Ptpn22 (Tyrosine-protein phosphatase non-receptor type 22) in Mus musculus

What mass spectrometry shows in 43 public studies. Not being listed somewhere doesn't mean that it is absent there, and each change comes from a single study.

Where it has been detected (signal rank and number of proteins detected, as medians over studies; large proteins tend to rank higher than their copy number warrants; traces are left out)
blood myeloid cells; no. 2500 of 6000 (1 study)
activated splenocytes; no. 2300 of 5000 (1 study)
cytotoxic T cells; no. 3100 of 6600 (5 studies, 2700 to 3400)
T cells; no. 3200 of 6800 (2 studies, 3100 to 3400)
osteoclasts; no. 2400 of 3400 (1 study)
γδT17 cells; no. 3300 of 6100 (1 study)
CD8+ T cells; no. 3500 of 6700 (11 studies, middle half 2600 to 3600)
naive CD8+ T cells; no. 3000 of 4700 (2 studies, 2900 to 3000)
Th17 cells; no. 3400 of 6000 (1 study)
CD4+ T cells; no. 3800 of 7100 (5 studies, 3400 to 4200)
lymph node T cells; no. 4100 of 7000 (1 study)
Th2 cells; no. 4200 of 7200 (2 studies, 3400 to 5000)
splenic red pulp macrophages; no. 4000 of 6400 (1 study)
spleen; no. 5300 of 8100 (3 studies, 3400 to 5800)

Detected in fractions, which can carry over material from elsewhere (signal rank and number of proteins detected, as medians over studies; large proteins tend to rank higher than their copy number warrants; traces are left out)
bone marrow, cytoplasm; no. 2100 of 7300 (1 study)

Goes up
splenic CD23+ B cells from mice, purified and stimulated in vitro; TLR9 ligand added vs none, in wild-type B cells stimulated with anti-IgM and anti-CD40: 2.5x (n=4)
splenic CD23+ B cells from mice, purified and stimulated in vitro; TLR9 ligand added vs none, in Rock1 knockout B cells stimulated with anti-IgM and anti-CD40: 2.5x (n=4)
CD8 T cells sorted from lymph nodes of P14 TCR-transgenic mice after in vitro peptide stimulation; PD184352 (2 uM) vs no inhibitor, both GP33-stimulated for 24 h: 1.6x (n=3)
immortalized adult-derived mouse microglial (IMG) cells; LPS (24 h) vs untreated, in wild type cells: 1.8x (n=3)
RAW264.7-Dox-Cas9 mouse macrophage cells with Cas9 induced by doxycycline; LPS vs untreated, in ROSA control knockout cells: 1.6x (n=3)
flow-sorted splenic CD4+ T cells from Plasmodium chabaudi-infected mice at day 6 of infection; activated (CD11a-positive) vs control (CD11a-negative) CD4+ T cells, in P2rx7 knockout mice: quantified only in P2rx7-/- activated (n=3)
subcutaneous white adipose tissue of male C57BL/6J mice; cold (5 °C) vs thermoneutral (30 °C), 3 weeks: 31x (n=5)

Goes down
primary CD4+ T cells from mice transduced with an empty vector; CD3/CD28 activation for 24 h vs non-stimulated, empty vector: 2.2x (n=4)
primary CD4+ T cells from mice transduced with an empty vector; CD3/CD28 activation for 48 h vs non-stimulated, empty vector: 2.1x (n=4)

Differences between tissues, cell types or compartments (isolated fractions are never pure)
Mus musculus T-cell blasts; exosomes vs parental cell lysate: 3.8x higher (n=3)
Mus musculus T-cell blasts; TIS vs parental cell lysate: 5.5x higher (n=3)
Mus musculus T-cell blasts; exosomes vs parental cell lysate: 7.1x higher (n=3)